Title: Equus caballus ACAN (Aggrecan) [F7C3C6]

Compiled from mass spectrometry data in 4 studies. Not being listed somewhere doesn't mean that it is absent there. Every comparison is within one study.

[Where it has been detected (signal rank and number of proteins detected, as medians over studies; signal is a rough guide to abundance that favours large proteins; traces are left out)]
- articular cartilage	rank 13 of 3000 (1 study)
- deep digital flexor tendon	rank 78 of 3900 (1 study)
- synovial fluid	rank 30 of 420 (2 studies, 23 to 36)
- superficial digital flexor tendon	rank 100 of 4600 (1 study)
- common digital extensor tendon	rank 1400 of 3800 (1 study)

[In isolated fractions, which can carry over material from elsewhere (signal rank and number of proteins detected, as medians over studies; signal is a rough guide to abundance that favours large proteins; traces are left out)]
- synovial fluid, depleted of abundant proteins	rank 23 of 280 (1 study)

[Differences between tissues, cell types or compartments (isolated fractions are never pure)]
- deep digital flexor tendon vs common digital extensor tendon, in Equus caballus: 28× higher (n=19)
- superficial digital flexor tendon vs common digital extensor tendon, in Equus caballus: 24× higher (n=19)